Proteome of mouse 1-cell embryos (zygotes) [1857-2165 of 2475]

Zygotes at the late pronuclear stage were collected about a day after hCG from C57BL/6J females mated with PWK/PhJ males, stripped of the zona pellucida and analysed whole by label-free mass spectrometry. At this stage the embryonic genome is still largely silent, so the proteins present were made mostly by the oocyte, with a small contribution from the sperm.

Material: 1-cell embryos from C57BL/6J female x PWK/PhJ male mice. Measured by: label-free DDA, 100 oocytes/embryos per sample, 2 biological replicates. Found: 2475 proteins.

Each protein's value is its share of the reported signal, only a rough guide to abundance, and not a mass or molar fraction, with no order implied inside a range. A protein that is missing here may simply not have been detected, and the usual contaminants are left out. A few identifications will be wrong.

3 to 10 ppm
- Abcb7 Iron-sulfur clusters transporter ABCB7, mitochondrial
- Abcc1 Multidrug resistance-associated protein 1
- Abhd6 Monoacylglycerol lipase ABHD6
- Abraxas2 BRISC complex subunit Abraxas 2
- Acaa1b 3-ketoacyl-CoA thiolase B, peroxisomal
- Acadvl Very long-chain specific acyl-CoA dehydrogenase, mitochondrial
- Adam10 Disintegrin and metalloproteinase domain-containing protein 10
- Adprs ADP-ribosylhydrolase ARH3
- Akap13 A-kinase anchor protein 13
- Akt3 RAC-gamma serine/threonine-protein kinase
- Alg5 Dolichyl-phosphate beta-glucosyltransferase
- Alyref/Alyref2 THO complex subunit 4
- Ambra1 Activating molecule in BECN1-regulated autophagy protein 1
- Angel2 Protein angel homolog 2
- Ankle2 Ankyrin repeat and LEM domain-containing protein 2
- Ankrd27 Ankyrin repeat domain-containing protein 27
- Anxa5 Annexin A5
- Ap1g1 AP-1 complex subunit gamma-1
- Ap3m1 AP-3 complex subunit mu-1
- Ap3s1 AP-3 complex subunit sigma-1
- Apip Methylthioribulose-1-phosphate dehydratase
- Arfgap3 ADP-ribosylation factor GTPase-activating protein 3
- Arhgap17 Rho GTPase-activating protein 17
- Armc8 Armadillo repeat-containing protein 8
- Arpc1a Actin-related protein 2/3 complex subunit 1A
- Asf1b Histone chaperone ASF1B
- Atad3a ATPase family AAA domain-containing protein 3A
- Atg2a Autophagy-related protein 2 homolog A
- Atp11c Phospholipid-transporting ATPase 11C
- Atp6v0a2 V-type proton ATPase 116 kDa subunit a 2
- Bcap29 B-cell receptor-associated protein 29
- Bsdc1 BSD domain-containing protein 1
- Bst2 Bone marrow stromal antigen 2
- Capn7 Calpain-7
- Cbx2 Chromobox protein homolog 2
- Ccdc186 Coiled-coil domain-containing protein 186
- Ccz1 Vacuolar fusion protein CCZ1 homolog
- Cdc34 Ubiquitin-conjugating enzyme E2 R1
- Cecr2 Chromatin remodeling regulator CECR2
- Cers6 Ceramide synthase 6
- Cert1 Ceramide transfer protein
- Chchd4 Mitochondrial intermembrane space import and assembly protein 40
- Chmp2b Charged multivesicular body protein 2b
- Clip1 CAP-Gly domain-containing linker protein 1
- Cmpk2 UMP-CMP kinase 2, mitochondrial
- Cnot10 CCR4-NOT transcription complex subunit 10
- Cnot2 CCR4-NOT transcription complex subunit 2
- Cnpy2 Protein canopy homolog 2
- Col6a6 Collagen alpha-6(VI) chain
- Coq9 Ubiquinone biosynthesis protein COQ9, mitochondrial
- Crabp2 Cellular retinoic acid-binding protein 2
- Csnk1a1 Casein kinase I isoform alpha
- Dbnl Drebrin-like protein
- Dcxr L-xylulose reductase
- Dera Deoxyribose-phosphate aldolase
- Dgat1 Diacylglycerol O-acyltransferase 1
- Dhrs1 Dehydrogenase/reductase SDR family member 1
- Dhx15 ATP-dependent RNA helicase DHX15
- Dipk2a Divergent protein kinase domain 2A
- Diras2 GTP-binding protein Di-Ras2
- Dnmt3a DNA (cytosine-5)-methyltransferase 3A
- Dpcd Protein DPCD
- Dpm3 Dolichol-phosphate mannosyltransferase subunit 3
- Dr1 Protein Dr1
- Dtymk Thymidylate kinase
- Dusp12 Dual specificity protein phosphatase 12
- Ehd3 EH domain-containing protein 3
- Eif2b5 Translation initiation factor eIF2B subunit epsilon
- Enoph1 Enolase-phosphatase E1
- Enpp5 Ectonucleotide pyrophosphatase/phosphodiesterase family member 5
- Eny2 Transcription and mRNA export factor ENY2
- Epg5 Ectopic P granules protein 5 homolog
- Ergic2 Endoplasmic reticulum-Golgi intermediate compartment protein 2
- Erlec1 Endoplasmic reticulum lectin 1
- Esyt2 Extended synaptotagmin-2
- Exosc4 Exosome complex component RRP41
- Exosc6 Exosome complex component MTR3
- Exosc8 Exosome complex component RRP43
- Fam117b Protein FAM117B
- Fam221a Protein FAM221A
- Fam91a1 Protein FAM91A1
- Far1 Fatty acyl-CoA reductase 1
- Fbxo21 F-box only protein 21
- Fdps Farnesyl pyrophosphate synthase
- Fdx2 Ferredoxin-2, mitochondrial
- Fhod3 FH1/FH2 domain-containing protein 3
- Fnbp1l Formin-binding protein 1-like
- Fnta Protein farnesyltransferase/geranylgeranyltransferase type-1 subunit alpha
- Foxo3 Forkhead box protein O3
- Fth1 Ferritin heavy chain
- Fxn Frataxin, mitochondrial
- Fyco1 FYVE and coiled-coil domain-containing protein 1
- Gak Cyclin-G-associated kinase
- Galk1 Galactokinase
- Gch1 GTP cyclohydrolase 1
- Gcnt4 Beta-1,3-galactosyl-O-glycosyl-glycoprotein beta-1,6-N-acetylglucosaminyltransferase 4
- Gcsh Glycine cleavage system H protein, mitochondrial
- Gfm2 Ribosome-releasing factor 2, mitochondrial
- Ggact Gamma-glutamylaminecyclotransferase
- Gid8 Glucose-induced degradation protein 8 homolog
- Gpatch11 G patch domain-containing protein 11
- Gss Glutathione synthetase
- Gstz1 Maleylacetoacetate isomerase
- H2ax Histone H2AX
- Hadh Hydroxyacyl-coenzyme A dehydrogenase, mitochondrial
- Hagh Hydroxyacylglutathione hydrolase, mitochondrial
- Haus5 HAUS augmin-like complex subunit 5
- Hbs1l HBS1-like protein
- Hectd3 E3 ubiquitin-protein ligase HECTD3
- Hif1an Hypoxia-inducible factor 1-alpha inhibitor
- Hint2 Adenosine 5'-monophosphoramidase HINT2
- Hirip3 HIRA-interacting protein 3
- Hras GTPase HRas
- Hsdl1 Inactive hydroxysteroid dehydrogenase-like protein 1
- Isoc1 Isochorismatase domain-containing protein 1
- Itm2b Integral membrane protein 2B
- Kcmf1 E3 ubiquitin-protein ligase KCMF1
- Kdsr 3-ketodihydrosphingosine reductase
- Khsrp Far upstream element-binding protein 2
- Kiaa2013 Uncharacterized protein KIAA2013
- Kif11 Kinesin-like protein KIF11
- Kif20a Kinesin-like protein KIF20A
- Kif2c Kinesin-like protein KIF2C
- Kifbp KIF-binding protein
- Lap3 Cytosol aminopeptidase
- Lclat1 Lysocardiolipin acyltransferase 1
- Lgalsl Galectin-related protein
- Lig1 DNA ligase 1
- Lman2l VIP36-like protein
- Lmf2 Lipase maturation factor 2
- Lmnb2 Lamin-B2
- Lrrfip1 Leucine-rich repeat flightless-interacting protein 1
- Lsm8 U6 snRNA-associated Sm-like protein LSm8
- Luc7l2 Putative RNA-binding protein Luc7-like 2
- Macrod1 ADP-ribose glycohydrolase MACROD1
- Magoh/Magohb Protein mago nashi homolog
- Map4k5 Mitogen-activated protein kinase kinase kinase kinase 5
- Mark2 Serine/threonine-protein kinase MARK2
- Matr3 Matrin-3
- Mavs Mitochondrial antiviral-signaling protein
- Mcat Malonyl-CoA-acyl carrier protein transacylase, mitochondrial
- Med22 Mediator of RNA polymerase II transcription subunit 22
- Men1 Menin
- Mier2 Mesoderm induction early response protein 2
- Mmab Corrinoid adenosyltransferase MMAB
- Mob2 MOB kinase activator 2
- Mon2 Protein MON2 homolog
- Morc3 MORC family CW-type zinc finger protein 3
- Mospd1 Motile sperm domain-containing protein 1
- Mospd2 Motile sperm domain-containing protein 2
- Mtfr2 Mitochondrial fission regulator 2
- Mtmr9 Myotubularin-related protein 9
- Mtr Methionine synthase
- Myh10 Myosin-10
- Myh3 Myosin-3
- Myo5a Unconventional myosin-Va
- Naa15 N-alpha-acetyltransferase 15, NatA auxiliary subunit
- Ndfip1 NEDD4 family-interacting protein 1
- Ndufa13 NADH dehydrogenase [ubiquinone] 1 alpha subcomplex subunit 13
- Ndufa2 NADH dehydrogenase [ubiquinone] 1 alpha subcomplex subunit 2
- Nfatc2ip NFATC2-interacting protein
- Ngef Ephexin-1
- Nlrp9c NACHT, LRR and PYD domains-containing protein 9C
- Nolc1 Nucleolar and coiled-body phosphoprotein 1
- Nono Non-POU domain-containing octamer-binding protein
- Nsun2 RNA cytosine C(5)-methyltransferase NSUN2
- Ntpcr Cancer-related nucleoside-triphosphatase homolog
- Nuf2 Kinetochore protein Nuf2
- Nup43 Nucleoporin Nup43
- Nup88 Nuclear pore complex protein Nup88
- Nxn Nucleoredoxin
- Odf1 Outer dense fiber protein 1
- Odr4 Protein odr-4 homolog
- Oog2 Oogenesin-2
- Otulin Ubiquitin thioesterase otulin
- Palm3 Paralemmin-3
- Pan2 PAN2-PAN3 deadenylation complex catalytic subunit Pan2
- Papss1 Bifunctional 3'-phosphoadenosine 5'-phosphosulfate synthase 1
- Patj InaD-like protein
- Pdcd6 Programmed cell death protein 6
- Pdgfrb Platelet-derived growth factor receptor beta
- Pex19 Peroxisomal biogenesis factor 19
- Pex6 Peroxisomal ATPase PEX6
- Pfkp ATP-dependent 6-phosphofructokinase, platelet type
- Pigk GPI-anchor transamidase
- Pigt GPI-anchor transamidase component PIGT
- Pip4k2a Phosphatidylinositol 5-phosphate 4-kinase type-2 alpha
- Pnp Purine nucleoside phosphorylase
- Polm DNA-directed DNA/RNA polymerase mu
- Ppp6c Serine/threonine-protein phosphatase 6 catalytic subunit
- Ppp6r1 Serine/threonine-protein phosphatase 6 regulatory subunit 1
- Prep Prolyl endopeptidase
- Psen1 Presenilin-1
- Psip1 PC4 and SFRS1-interacting protein
- Psme4 Proteasome activator complex subunit 4
- Pstpip1 Proline-serine-threonine phosphatase-interacting protein 1
- Ptgr2 Prostaglandin reductase 2
- Ptpn23 Tyrosine-protein phosphatase non-receptor type 23
- Ptpn6 Tyrosine-protein phosphatase non-receptor type 6
- Pts 6-pyruvoyl tetrahydrobiopterin synthase
- Q9CRC3 UPF0235 protein C15orf40 homolog
- Q9CYI0 Protein Njmu-R1
- Q9D7E4 UPF0449 protein C19orf25 homolog
- Rab32 Ras-related protein Rab-32
- Rab3il1 Guanine nucleotide exchange factor for Rab-3A
- Rab8b Ras-related protein Rab-8B
- Rabgap1 Rab GTPase-activating protein 1
- Rad51 DNA repair protein RAD51 homolog 1
- Ralgps2 Ras-specific guanine nucleotide-releasing factor RalGPS2
- Rars2 Probable arginine--tRNA ligase, mitochondrial
- Rbm8a RNA-binding protein 8A
- Rchy1 RING finger and CHY zinc finger domain-containing protein 1
- Rdh12 Retinol dehydrogenase 12
- Rdh14 Retinol dehydrogenase 14
- Reep6 Receptor expression-enhancing protein 6
- Retreg2 Reticulophagy regulator 2
- Rexo2 Oligoribonuclease, mitochondrial
- Rfc2 Replication factor C subunit 2
- Rheb GTP-binding protein Rheb
- Rnf14 E3 ubiquitin-protein ligase RNF14
- Rnf141 RING finger protein 141
- Rpia Ribose-5-phosphate isomerase
- Rpl32 Large ribosomal subunit protein eL32
- Rps15 Small ribosomal subunit protein uS19
- Sap30 Histone deacetylase complex subunit SAP30
- Saraf Store-operated calcium entry-associated regulatory factor
- Sco1 Protein SCO1 homolog, mitochondrial
- Scoc Short coiled-coil protein
- Sec11a Signal peptidase complex catalytic subunit SEC11A
- Sec62 Translocation protein SEC62
- Selenof Selenoprotein F
- Selenoi Ethanolaminephosphotransferase 1
- Senp8 Sentrin-specific protease 8
- Sh3bgrl2 SH3 domain-binding glutamic acid-rich-like protein 2
- Sh3gl1 Endophilin-A2
- Sirt2 NAD-dependent protein deacetylase sirtuin-2
- Slc23a2 Solute carrier family 23 member 2
- Slc35b2 Adenosine 3'-phospho 5'-phosphosulfate transporter 1
- Slc4a7 Sodium bicarbonate cotransporter 3
- Slk STE20-like serine/threonine-protein kinase
- Smap2 Stromal membrane-associated protein 2
- Smc4 Structural maintenance of chromosomes protein 4
- Smchd1 Structural maintenance of chromosomes flexible hinge domain-containing protein 1
- Snap23 Synaptosomal-associated protein 23
- Snapin SNARE-associated protein Snapin
- Snrpd3 Small nuclear ribonucleoprotein Sm D3
- Snx3 Sorting nexin-3
- Spg7 Mitochondrial inner membrane m-AAA protease component paraplegin
- Srp14 Signal recognition particle 14 kDa protein
- Srp19 Signal recognition particle 19 kDa protein
- Srp9 Signal recognition particle 9 kDa protein
- Srpra Signal recognition particle receptor subunit alpha
- Ssbp1 Single-stranded DNA-binding protein, mitochondrial
- Stam2 Signal transducing adapter molecule 2
- Strip1 Striatin-interacting protein 1
- Stx16 Syntaxin-16
- Stxbp2 Syntaxin-binding protein 2
- Supt6h Transcription elongation factor SPT6
- Surf1 Surfeit locus protein 1
- Syf2 Pre-mRNA-splicing factor SYF2
- Sytl2 Synaptotagmin-like protein 2
- Sytl4 Synaptotagmin-like protein 4
- Tbc1d14 TBC1 domain family member 14
- Tdrp Testis development-related protein
- Tfe3/Tfec/Mitf Transcription factor E3
- Them4 Acyl-coenzyme A thioesterase THEM4
- Tial1 Nucleolysin TIAR
- Timm10 Mitochondrial import inner membrane translocase subunit Tim10
- Timm8b Mitochondrial import inner membrane translocase subunit Tim8 B
- Tm7sf3 Transmembrane 7 superfamily member 3
- Tmem209 Transmembrane protein 209
- Tmem63b Mechanosensitive cation channel TMEM63B
- Tmem87a Transmembrane protein 87A
- Tmem87b Transmembrane protein 87B
- Tnpo2 Transportin-2
- Tom1l1 TOM1-like protein 1
- Tomm40 Mitochondrial import receptor subunit TOM40 homolog
- Trappc13 Trafficking protein particle complex subunit 13
- Trappc2l Trafficking protein particle complex subunit 2-like protein
- Trappc4 Trafficking protein particle complex subunit 4
- Trappc5 Trafficking protein particle complex subunit 5
- Trappc6b Trafficking protein particle complex subunit 6B
- Trnt1 CCA tRNA nucleotidyltransferase 1, mitochondrial
- Tubal3 Tubulin alpha chain-like 3
- Tubg2/Tubg1 Tubulin gamma-2 chain
- Twf2 Twinfilin-2
- Txndc9 Thioredoxin domain-containing protein 9
- U2af1 Splicing factor U2AF 35 kDa subunit
- U2af2 Splicing factor U2AF 65 kDa subunit
- Ube2a/Ube2b Ubiquitin-conjugating enzyme E2 A
- Ube2w Ubiquitin-conjugating enzyme E2 W
- Ube4a Ubiquitin conjugation factor E4 A
- Ubr2 E3 ubiquitin-protein ligase UBR2
- Ubxn7 UBX domain-containing protein 7
- Ufsp2 Ufm1-specific protease 2
- Use1 Vesicle transport protein USE1
- Usp30 Ubiquitin carboxyl-terminal hydrolase 30
- Usp46 Ubiquitin carboxyl-terminal hydrolase 46
- Vps13c Intermembrane lipid transfer protein VPS13C
- Vps37c Vacuolar protein sorting-associated protein 37C
- Vps45 Vacuolar protein sorting-associated protein 45
- Wapl Wings apart-like protein homolog
- Wdr13 WD repeat-containing protein 13
- Wdr26 WD repeat-containing protein 26
- Wdr47 WD repeat-containing protein 47
- Wdsub1 WD repeat, SAM and U-box domain-containing protein 1
- Ykt6 Synaptobrevin homolog YKT6
- Zfpl1 Zinc finger protein-like 1
- Znfx1 NFX1-type zinc finger-containing protein 1